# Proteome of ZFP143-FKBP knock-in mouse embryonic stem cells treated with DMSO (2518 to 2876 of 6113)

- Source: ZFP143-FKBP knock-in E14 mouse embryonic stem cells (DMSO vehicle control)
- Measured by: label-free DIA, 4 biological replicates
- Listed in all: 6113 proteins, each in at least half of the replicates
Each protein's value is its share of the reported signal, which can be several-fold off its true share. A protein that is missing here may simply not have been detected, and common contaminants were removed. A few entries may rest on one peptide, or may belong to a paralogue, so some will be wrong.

Coatomer subunit epsilon (Cope): 30 ppm; NAD(P) transhydrogenase, mitochondrial (Nnt): 30 ppm; Tyrosine-protein phosphatase non-receptor type 6 (Ptpn6): 30 ppm; DNA-directed RNA polymerase I subunit RPA2 (Polr1b): 30 ppm; General transcription factor II-I repeat domain-containing protein 2 (Gtf2ird2/Gtf2i): 30 ppm; Small ribosomal subunit protein uS17m (Mrps17): 29 ppm; Ribonuclease P protein subunit p40 (Rpp40): 29 ppm; Glia maturation factor beta (Gmfb): 29 ppm; Purine nucleoside phosphorylase (Pnp): 29 ppm; Pre-mRNA-splicing factor 38B (Prpf38b): 29 ppm; Sal-like protein 1 (Sall1): 29 ppm; Transcription initiation factor TFIID subunit 9 (Taf9): 29 ppm; Diphosphoinositol polyphosphate phosphohydrolase 2 (Nudt4/Nudt3): 29 ppm; Polycomb group RING finger protein 6 (Pcgf6): 29 ppm; Phosphoribosyl pyrophosphate synthase-associated protein 1 (Prpsap1): 29 ppm; Serine/threonine-protein kinase Chk2 (Chek2): 29 ppm; DCC-interacting protein 13-alpha (Appl1): 29 ppm; GRB2-associated-binding protein 1 (Gab1): 29 ppm; Isoleucine--tRNA ligase, mitochondrial (Iars2): 29 ppm; Large ribosomal subunit protein mL39 (Mrpl39): 29 ppm; Neutral amino acid transporter B(0) (Slc1a5): 29 ppm; UBX domain-containing protein 7 (Ubxn7): 29 ppm; E3 ubiquitin-protein ligase BRE1B (Rnf40): 29 ppm; Metaxin-1 (Mtx1): 29 ppm; OCIA domain-containing protein 1 (Ociad1): 29 ppm; Rab GTPase-binding effector protein 1 (Rabep1): 29 ppm; Zinc finger HIT domain-containing protein 3 (Znhit3): 29 ppm.
Osteoclast-stimulating factor 1 (Ostf1): 29 ppm; GRIP and coiled-coil domain-containing protein 1 (Gcc1): 29 ppm; NEDD4-like E3 ubiquitin-protein ligase WWP2 (Wwp2): 29 ppm; Pyridoxine-5'-phosphate oxidase (Pnpo): 29 ppm; Methionine aminopeptidase 1 (Metap1): 29 ppm; Protein FAM3C (Fam3c): 29 ppm; Cleavage stimulation factor subunit 3 (Cstf3): 29 ppm; Cullin-3 (Cul3): 29 ppm; Spermatid perinuclear RNA-binding protein (Strbp): 29 ppm; UDP-glucose 4-epimerase (Gale): 29 ppm; Enhancer of mRNA-decapping protein 3 (Edc3): 29 ppm; Leucine zipper protein 1 (Luzp1): 29 ppm; BCLAF1 and THRAP3 family member 3 (Bclaf3): 29 ppm; Protein arginine N-methyltransferase 3 (Prmt3): 29 ppm; NADH dehydrogenase [ubiquinone] iron-sulfur protein 7, mitochondrial (Ndufs7): 29 ppm; Coiled-coil domain-containing protein 9 (Ccdc9): 29 ppm; tRNA methyltransferase 10 homolog C (Trmt10c): 29 ppm; CLIP-associating protein 2 (Clasp2): 29 ppm; RNA-binding motif protein, X chromosome (Rbmx): 29 ppm; THO complex subunit 7 homolog (Thoc7): 28 ppm; RNA exonuclease 4 (Rexo4): 28 ppm; RNA-binding protein FXR2 (Fxr2): 28 ppm; Swi5-dependent recombination DNA repair protein 1 homolog (Sfr1): 28 ppm; Nuclear nucleic acid-binding protein C1D (C1d): 28 ppm; Mitochondrial import inner membrane translocase subunit Tim10 (Timm10): 28 ppm; Poly(ADP-ribose) glycohydrolase (Parg): 28 ppm; Protein O-glucosyltransferase 1 (Poglut1): 28 ppm.
Nuclear respiratory factor 1 (Nrf1): 28 ppm; Nipped-B-like protein (Nipbl): 28 ppm; AP-3 complex subunit sigma-2 (Ap3s2): 28 ppm; Sorting nexin-8 (Snx8): 28 ppm; DDB1- and CUL4-associated factor 12-like protein 1 (Dcaf12l1): 28 ppm; Mediator of RNA polymerase II transcription subunit 4 (Med4): 28 ppm; Zinc finger protein 296 (Znf296): 28 ppm; Protein TANC2 (Tanc2): 28 ppm; Switch-associated protein 70 (Swap70): 28 ppm; General transcription factor 3C polypeptide 5 (Gtf3c5): 28 ppm; Golgin subfamily A member 2 (Golga2): 28 ppm; Transport and Golgi organization protein 1 homolog (Mia3): 28 ppm; Integrin alpha-V (Itgav): 28 ppm; SWI/SNF-related matrix-associated actin-dependent regulator of chromatin subfamily A containing DEAD/H box 1 (Smarcad1): 28 ppm; Mitochondrial antiviral-signaling protein (Mavs): 28 ppm; Zinc finger and SCAN domain-containing protein 10 (Zscan10): 28 ppm; Aflatoxin B1 aldehyde reductase member 2 (Akr7a2): 28 ppm; Signal recognition particle receptor subunit alpha (Srpra): 28 ppm; WD repeat-containing protein 76 (Wdr76): 28 ppm; Importin subunit alpha-7 (Kpna6): 28 ppm; Lymphokine-activated killer T-cell-originated protein kinase (Pbk): 28 ppm; TBC1 domain family member 13 (Tbc1d13): 28 ppm; Chromatin accessibility complex protein 1 (Chrac1): 28 ppm; RNA-binding protein PNO1 (Pno1): 28 ppm; Structural maintenance of chromosomes flexible hinge domain-containing protein 1 (Smchd1): 28 ppm; Protein transport protein Sec24A (Sec24a): 28 ppm; AN1-type zinc finger protein 1 (Zfand1): 28 ppm.
Nucleolar complex protein 4 homolog (Noc4l): 28 ppm; Guanine nucleotide-binding protein subunit alpha-11 (Gna11/Gnaq): 28 ppm; Arginase-2, mitochondrial (Arg2): 28 ppm; Cullin-7 (Cul7): 28 ppm; Segment polarity protein dishevelled homolog DVL-2 (Dvl2): 28 ppm; Gamma-soluble NSF attachment protein (Napg): 28 ppm; Zinc finger CCCH domain-containing protein 4 (Zc3h4): 28 ppm; Ras suppressor protein 1 (Rsu1): 28 ppm; Small ribosomal subunit protein bS21m (Mrps21): 28 ppm; Serine/threonine-protein kinase 26 (Stk26/Stk24/Stk25): 28 ppm; Type 2 phosphatidylinositol 4,5-bisphosphate 4-phosphatase (Pip4p2): 28 ppm; PAX-interacting protein 1 (Paxip1): 28 ppm; Propionyl-CoA carboxylase beta chain, mitochondrial (Pccb): 28 ppm; Gem-associated protein 2 (Gemin2): 28 ppm; 5'(3')-deoxyribonucleotidase, cytosolic type (Nt5c): 28 ppm; FERM domain-containing protein 8 (Frmd8): 28 ppm; Armadillo repeat-containing protein 1 (Armc1): 28 ppm; Ubiquitin-conjugating enzyme E2 R2 (Ube2r2/Cdc34): 28 ppm; Deoxycytidine kinase (Dck): 28 ppm; General transcription factor 3C polypeptide 6 (Gtf3c6): 28 ppm; Transmembrane emp24 domain-containing protein 9 (Tmed9): 28 ppm; Activating transcription factor 7-interacting protein 1 (Atf7ip): 28 ppm; Serine/threonine-protein phosphatase 4 regulatory subunit 1 (Ppp4r1): 28 ppm; Ribosomal protein S6 kinase alpha-3 (Rps6ka3): 28 ppm; 3-phosphoinositide-dependent protein kinase 1 (Pdpk1): 28 ppm; Syntaxin-4 (Stx4): 28 ppm; Ataxin-3 (Atxn3): 27 ppm.
Inorganic pyrophosphatase 2, mitochondrial (Ppa2): 27 ppm; N-acetylglucosamine-6-sulfatase (Gns): 27 ppm; Poly(rC)-binding protein 4 (Pcbp4): 27 ppm; Protein FAM114A2 (Fam114a2): 27 ppm; E3 ubiquitin-protein ligase Hakai (Cbll1): 27 ppm; WASH complex subunit 3 (Washc3): 27 ppm; 55 kDa erythrocyte membrane protein (Mpp1): 27 ppm; Interferon-inducible protein AIM2 (Aim2): 27 ppm; Kinetochore protein Nuf2 (Nuf2): 27 ppm; Homeobox protein TGIF1 (Tgif1): 27 ppm; DNA replication complex GINS protein PSF2 (Gins2): 27 ppm; Casein kinase I isoform epsilon (Csnk1e): 27 ppm; Cystathionine beta-synthase (Cbs): 27 ppm; Queuine tRNA-ribosyltransferase accessory subunit 2 (Qtrt2): 27 ppm; N-alpha-acetyltransferase 38, NatC auxiliary subunit (Naa38): 27 ppm; Adenosine kinase (Adk): 27 ppm; ADP-ribosylation factor 4 (Arf4): 27 ppm; U6 snRNA-associated Sm-like protein LSm1 (Lsm1): 27 ppm; Exocyst complex component 8 (Exoc8): 27 ppm; Nucleolar protein 9 (Nop9): 27 ppm; TRIO and F-actin-binding protein (Triobp): 27 ppm; Mitochondrial disaggregase (Clpb): 27 ppm; Histone PARylation factor 1 (Hpf1): 27 ppm; Ephrin type-B receptor 4 (Ephb4): 27 ppm; Mitochondrial intermembrane space import and assembly protein 40 (Chchd4): 27 ppm; Low-density lipoprotein receptor (Ldlr): 27 ppm; 5'-3' exonuclease PLD3 (Pld3): 27 ppm.
Glutamine--fructose-6-phosphate aminotransferase [isomerizing] 2 (Gfpt2): 27 ppm; SUN domain-containing protein 1 (Sun1): 27 ppm; Cleavage stimulation factor subunit 1 (Cstf1): 27 ppm; Sal-like protein 3 (Sall3/Sall4/Sall1): 27 ppm; Ran-binding protein 9 (Ranbp9): 27 ppm; Probable ATP-dependent RNA helicase DDX49 (Ddx49): 27 ppm; TBC1 domain family member 8B (Tbc1d8b): 27 ppm; Dynactin subunit 4 (Dctn4): 27 ppm; Adapter molecule crk (Crk): 27 ppm; Zinc phosphodiesterase ELAC protein 2 (Elac2): 27 ppm; Protein CMSS1 (Cmss1): 27 ppm; Small acidic protein (Smap): 27 ppm; Cytosolic Fe-S cluster assembly factor NUBP2 (Nubp2): 27 ppm; Neuroplastin (Nptn): 27 ppm; Ras-related protein Rab-21 (Rab21): 27 ppm; Integrin alpha-5 (Itga5): 27 ppm; Methylmalonyl-CoA mutase, mitochondrial (Mmut): 27 ppm; Coatomer subunit beta (Copb1): 27 ppm; PDZ domain-containing protein 11 (Pdzd11): 27 ppm; tRNA (uracil-5-)-methyltransferase homolog A (Trmt2a): 27 ppm; Ankycorbin (Rai14): 27 ppm; Poly(A) polymerase alpha (Papola/Papolg/Papolb): 27 ppm; Small ribosomal subunit protein mS39 (Ptcd3): 27 ppm; Propionyl-CoA carboxylase alpha chain, mitochondrial (Pcca): 27 ppm; Chromodomain-helicase-DNA-binding protein 8 (Chd8): 27 ppm; Nuclear receptor coactivator 3 (Ncoa3): 27 ppm; Cytoplasmic tRNA 2-thiolation protein 1 (Ctu1): 27 ppm.
Protein disulfide isomerase Creld2 (Creld2): 27 ppm; Small ribosomal subunit protein uS7m (Mrps7): 27 ppm; Cell cycle control protein 50A (Tmem30a): 27 ppm; Unconventional prefoldin RPB5 interactor (Uri1): 27 ppm; Triokinase/FMN cyclase (Tkfc): 27 ppm; Cation-independent mannose-6-phosphate receptor (Igf2r): 27 ppm; E3 ubiquitin-protein ligase RNF213 (Rnf213): 27 ppm; ATP-dependent DNA helicase DDX11 (Ddx11): 27 ppm; COMM domain-containing protein 6 (Commd6): 27 ppm; Eukaryotic translation initiation factor 4E type 2 (Eif4e2): 27 ppm; Uncharacterized protein C9orf40 homolog (Q8VCE4): 27 ppm; Dolichyl-diphosphooligosaccharide--protein glycosyltransferase subunit STT3A (Stt3a): 27 ppm; Lipoyl synthase, mitochondrial (Lias): 27 ppm; Importin-9 (Ipo9): 26 ppm; ATP-dependent RNA helicase DDX50 (Ddx50): 26 ppm; Coxsackievirus and adenovirus receptor homolog (Cxadr): 26 ppm; Tyrosine-protein phosphatase non-receptor type 23 (Ptpn23): 26 ppm; Krueppel-like factor 8 (Klf8): 26 ppm; Replication factor C subunit 1 (Rfc1): 26 ppm; N-acetylglucosamine-6-phosphate deacetylase (Amdhd2): 26 ppm; NEDD8-conjugating enzyme UBE2F (Ube2f): 26 ppm; Influenza virus NS1A-binding protein homolog (Ivns1abp): 26 ppm; E3 SUMO-protein ligase PIAS1 (Pias1/Pias2): 26 ppm; Coiled-coil domain-containing protein 86 (Ccdc86): 26 ppm; Serine/threonine-protein kinase Chk1 (Chek1): 26 ppm; Splicing regulator ARVCF (Arvcf): 26 ppm; H/ACA ribonucleoprotein complex non-core subunit NAF1 (Naf1): 26 ppm.
GTPase-activating protein and VPS9 domain-containing protein 1 (Gapvd1): 26 ppm; Zinc finger CCCH domain-containing protein 14 (Zc3h14): 26 ppm; ADP-ribosylation factor-binding protein GGA1 (Gga1): 26 ppm; Peroxisomal membrane protein PEX14 (Pex14): 26 ppm; Spermatogenesis-associated serine-rich protein 2 (Spats2): 26 ppm; Annexin A5 (Anxa5): 26 ppm; Histone-lysine N-methyltransferase, H3 lysine-36 specific (Nsd1): 26 ppm; tRNA (adenine(58)-N(1))-methyltransferase non-catalytic subunit TRM6 (Trmt6): 26 ppm; Microtubule-associated protein 1 light chain 3 beta (Map1lc3b): 26 ppm; Very-long-chain 3-oxoacyl-CoA reductase (Hsd17b12): 26 ppm; Protein TASOR (Tasor): 26 ppm; RecQ-like DNA helicase BLM (Blm): 26 ppm; RNA polymerase-associated protein LEO1 (Leo1): 26 ppm; NEDD8-activating enzyme E1 regulatory subunit (Nae1): 26 ppm; Sterile alpha motif domain-containing protein 1 (Samd1): 26 ppm; Thiosulfate sulfurtransferase (Tst): 26 ppm; TOX high mobility group box family member 4 (Tox4): 26 ppm; Medium-chain acyl-CoA ligase ACSF2, mitochondrial (Acsf2): 26 ppm; Tetratricopeptide repeat protein 5 (Ttc5): 26 ppm; Succinate-semialdehyde dehydrogenase, mitochondrial (Aldh5a1): 26 ppm; Hepatocyte growth factor-regulated tyrosine kinase substrate (Hgs): 26 ppm; Histone-lysine N-methyltransferase SETD1A (Setd1a): 26 ppm; NudC domain-containing protein 1 (Nudcd1): 26 ppm; V-type proton ATPase subunit C 1 (Atp6v1c1): 26 ppm; Isovaleryl-CoA dehydrogenase, mitochondrial (Ivd): 26 ppm; Integrator complex subunit 1 (Ints1): 26 ppm; Ribonuclease P protein subunit p38 (Rpp38): 26 ppm.
Histone-lysine N-methyltransferase SETDB1 (Setdb1): 26 ppm; Inhibitor of growth protein 5 (Ing5): 26 ppm; Cytochrome c oxidase subunit 6A1, mitochondrial (Cox6a1): 26 ppm; Regulator of nonsense transcripts 2 (Upf2): 26 ppm; Mitochondrial import inner membrane translocase subunit Tim17-B (Timm17b): 26 ppm; Cysteine and histidine-rich domain-containing protein 1 (Chordc1): 26 ppm; Golgi-resident adenosine 3',5'-bisphosphate 3'-phosphatase (Bpnt2): 26 ppm; Terminal nucleotidyltransferase 4B (Tent4b): 26 ppm; Transforming acidic coiled-coil-containing protein 2 (Tacc2): 26 ppm; DCN1-like protein 5 (Dcun1d5): 26 ppm; M-phase phosphoprotein 6 (Mphosph6): 26 ppm; Sodium/potassium-transporting ATPase subunit beta-3 (Atp1b3): 26 ppm; Aladin (Aaas): 26 ppm; Probable helicase with zinc finger domain (Helz): 26 ppm; Small ribosomal subunit protein uS10m (Mrps10): 26 ppm; Protein Jumonji (Jarid2): 26 ppm; Coiled-coil domain-containing protein 93 (Ccdc93): 26 ppm; Tumor susceptibility gene 101 protein (Tsg101): 26 ppm; Uncharacterized protein KIAA1143 homolog (Q8K039): 26 ppm; Small ribosomal subunit protein mS40 (Mrps18b): 26 ppm; Charged multivesicular body protein 5 (Chmp5): 26 ppm; DNA replication complex GINS protein PSF3 (Gins3): 26 ppm; Metallothionein-1 (Mt1): 26 ppm; 5'-3' exoribonuclease 1 (Xrn1): 26 ppm; Protein diaphanous homolog 2 (Diaph2): 26 ppm; F-box/LRR-repeat protein 19 (Fbxl19): 26 ppm; Riboflavin kinase (Rfk): 26 ppm.
Testis-expressed protein 10 (Tex10): 26 ppm; Iron-sulfur cluster assembly enzyme ISCU (Iscu): 26 ppm; EF-hand domain-containing protein D2 (Efhd2): 26 ppm; Eukaryotic translation initiation factor 3 subunit M (Eif3m): 26 ppm; E3 ubiquitin-protein ligase MARCHF5 (Marchf5): 26 ppm; Zinc finger protein 428 (Znf428): 26 ppm; HAUS augmin-like complex subunit 5 (Haus5): 26 ppm; Mitotic spindle assembly checkpoint protein MAD2A (Mad2l1): 26 ppm; E3 ubiquitin-protein ligase RNF114 (Rnf114): 26 ppm; Inhibitor of growth protein 2 (Ing2): 26 ppm; Exportin-7 (Xpo7): 25 ppm; Eukaryotic elongation factor 2 kinase (Eef2k): 25 ppm; Polyamine-modulated factor 1 (Pmf1): 25 ppm; Aurora kinase A (Aurka): 25 ppm; Rho guanine nucleotide exchange factor 18 (Arhgef18): 25 ppm; Protein numb homolog (Numb): 25 ppm; Chromosome transmission fidelity protein 18 homolog (Chtf18): 25 ppm; Plexin-B2 (Plxnb2): 25 ppm; Small ribosomal subunit protein uS9m (Mrps9): 25 ppm; Geranylgeranyl transferase type-2 subunit alpha (Rabggta): 25 ppm; Dehydrogenase/reductase SDR family member 4 (Dhrs4): 25 ppm; Apoptosis-enhancing nuclease (Aen): 25 ppm; Alpha-ketoglutarate-dependent dioxygenase FTO (Fto): 25 ppm; Ephrin type-B receptor 3 (Ephb3/Ephb4/Ephb2/…): 25 ppm; C-terminal-binding protein 1 (Ctbp1/Ctbp2): 25 ppm; Protein zwilch homolog (Zwilch): 25 ppm; DNA polymerase epsilon subunit 3 (Pole3): 25 ppm.
Serine hydrolase RBBP9 (Rbbp9): 25 ppm; Mannose-1-phosphate guanylyltransferase catalytic subunit beta (Gmppb): 25 ppm; Rab GTPase-binding effector protein 2 (Rabep2): 25 ppm; Cleavage and polyadenylation specificity factor subunit 2 (Cpsf2): 25 ppm; Translation initiation factor eIF2B subunit beta (Eif2b2): 25 ppm; Translation initiation factor eIF2B subunit epsilon (Eif2b5): 25 ppm; B-cell lymphoma/leukemia 10 (Bcl10): 25 ppm; Abasic site processing protein HMCES (Hmces): 25 ppm; [F-actin]-monooxygenase MICAL1 (Mical1): 25 ppm; Mitochondrial import inner membrane translocase subunit Tim8 A (Timm8a1): 25 ppm; TIMELESS-interacting protein (Tipin): 25 ppm; THO complex subunit 5 homolog (Thoc5): 25 ppm; Gem-associated protein 6 (Gemin6): 25 ppm; MAX gene-associated protein (Mga): 25 ppm; Protein MCM10 homolog (Mcm10): 25 ppm; Mitotic checkpoint serine/threonine-protein kinase BUB1 beta (Bub1b): 25 ppm; Ras-like protein family member 10B (Rasl10b): 25 ppm, detected in 2 of 4; Eukaryotic translation initiation factor 3 subunit F (Eif3f): 25 ppm; Mitochondrial carnitine/acylcarnitine carrier protein (Slc25a20): 25 ppm; Tuftelin-interacting protein 11 (Tfip11): 25 ppm; Periodic tryptophan protein 1 homolog (Pwp1): 25 ppm; Anaphase-promoting complex subunit CDC26 (Cdc26): 25 ppm; Probable E3 ubiquitin-protein ligase IRF2BPL (Irf2bpl): 25 ppm; Mitogen-activated protein kinase kinase kinase kinase 4 (Map4k4): 25 ppm; Mothers against decapentaplegic homolog 1 (Smad1/Smad2/Smad3): 25 ppm; Retinoid-inducible serine carboxypeptidase (Scpep1): 25 ppm; Chromodomain-helicase-DNA-binding protein 1 (Chd1): 25 ppm.
GA-binding protein subunit beta-2 (Gabpb2): 25 ppm; DDB1- and CUL4-associated factor 8 (Dcaf8): 25 ppm; YTH domain-containing family protein 3 (Ythdf3): 25 ppm; E3 ubiquitin-protein ligase RAD18 (Rad18): 25 ppm; Akirin-2 (Akirin2): 25 ppm; Mitochondrial 2-oxoglutarate/malate carrier protein (Slc25a11): 25 ppm; Glutaryl-CoA dehydrogenase, mitochondrial (Gcdh): 25 ppm; WW domain-binding protein 2 (Wbp2): 25 ppm; Uncharacterized protein KIAA2013 (Kiaa2013): 25 ppm; Serine/threonine-protein kinase RIO2 (Riok2): 25 ppm; Endophilin-B1 (Sh3glb1): 25 ppm; Probable U3 small nucleolar RNA-associated protein 11 (Utp11): 25 ppm; Transformation/transcription domain-associated protein (Trrap): 25 ppm; Large ribosomal subunit protein mL53 (Mrpl53): 25 ppm; COP9 signalosome complex subunit 7a (Cops7a): 25 ppm; DNA topoisomerase 2-beta (Top2b): 25 ppm; Ubiquitin-conjugating enzyme E2 A (Ube2a): 25 ppm; Catechol O-methyltransferase domain-containing protein 1 (Comtd1): 25 ppm; Prostaglandin F2 receptor negative regulator (Ptgfrn): 25 ppm; Phosphatidylinositol-3-phosphate phosphatase MTMR7 (Mtmr7): 25 ppm; RanBP-type and C3HC4-type zinc finger-containing protein 1 (Rbck1): 25 ppm; AP-1 complex subunit gamma-1 (Ap1g1): 25 ppm; Centromere protein C (Cenpc): 24 ppm; Steroid receptor RNA activator 1 (Sra1): 24 ppm; Lanosterol synthase (Lss): 24 ppm; PCI domain-containing protein 2 (Pcid2): 24 ppm; Guanine nucleotide-binding protein G(i) subunit alpha-3 (Gnai3): 24 ppm.
Protein FAM76B (Fam76b): 24 ppm; Myosin-7B (Myh7b/Myh11/Myh10/…): 24 ppm; Acetyl-CoA acetyltransferase, mitochondrial (Acat1): 24 ppm; Serine/threonine-protein kinase MARK2 (Mark2): 24 ppm; Acyl-coenzyme A thioesterase 3 (Acot3): 24 ppm; Fidgetin-like protein 1 (Fignl1): 24 ppm; Nucleoporin NUP42 (Nup42): 24 ppm; Hyaluronan mediated motility receptor (Hmmr): 24 ppm; Mitochondrial proton/calcium exchanger protein (Letm1): 24 ppm; Ubiquitin carboxyl-terminal hydrolase 8 (Usp8): 24 ppm; Small ribosomal subunit protein mS23 (Mrps23): 24 ppm; Armadillo repeat-containing protein 8 (Armc8): 24 ppm; Histone acetyltransferase p300 (Ep300): 24 ppm; Sterol-4-alpha-carboxylate 3-dehydrogenase, decarboxylating (Nsdhl): 24 ppm; V-type proton ATPase subunit S1 (Atp6ap1): 24 ppm; Large ribosomal subunit protein uL22m (Mrpl22): 24 ppm; COP9 signalosome complex subunit 2 (Cops2): 24 ppm; Transducin beta-like protein 2 (Tbl2): 24 ppm; Beta-galactosidase (Glb1): 24 ppm; THO complex subunit 2 (Thoc2): 24 ppm; Nucleolar complex protein 3 homolog (Noc3l): 24 ppm; DNA topoisomerase 3-beta-1 (Top3b): 24 ppm; ATPase family AAA domain-containing protein 2 (Atad2): 24 ppm; Thioredoxin reductase 2, mitochondrial (Txnrd2/Txnrd1): 24 ppm; RISC-loading complex subunit TARBP2 (Tarbp2): 24 ppm; Cathepsin Z (Ctsz): 24 ppm; Serine/threonine-protein kinase PAK 1 (Pak1/Pak2): 24 ppm.
Serine/threonine-protein phosphatase 4 catalytic subunit (Ppp4c): 24 ppm; Centrosomal protein of 120 kDa (Cep120): 24 ppm; Sodium channel and clathrin linker 1 (Sclt1): 24 ppm; Transcription initiation factor TFIID subunit 8 (Taf8): 24 ppm; Retinoic acid-induced protein 3 (Gprc5a): 24 ppm; Serine/threonine-protein kinase greatwall (Mastl): 24 ppm; Ubiquitin-conjugating enzyme E2 S (Ube2s): 24 ppm; RNA helicase aquarius (Aqr): 24 ppm.